Macaca mulatta DNAJC5, DnaJ homolog subfamily C member 5

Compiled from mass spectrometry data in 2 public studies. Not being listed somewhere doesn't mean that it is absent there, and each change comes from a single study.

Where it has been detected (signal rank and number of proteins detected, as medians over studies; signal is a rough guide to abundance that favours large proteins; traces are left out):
  entorhinal cortex — #180 of 1300 (1 study)
  supramarginal gyrus — #420 of 6200 (1 study)
  primary visual cortex — #210 of 1200 (1 study)
  dorsolateral prefrontal cortex — #230 of 1100 (1 study)
  frontal pole — #600 of 6000 (1 study)
  superior temporal gyrus — #610 of 6000 (1 study)
  hypothalamus — #720 of 6100 (1 study)
  hippocampus — #740 of 5800 (1 study)
  pituitary gland — #1700 of 7200 (1 study)
  pancreas — #3200 of 5300 (1 study)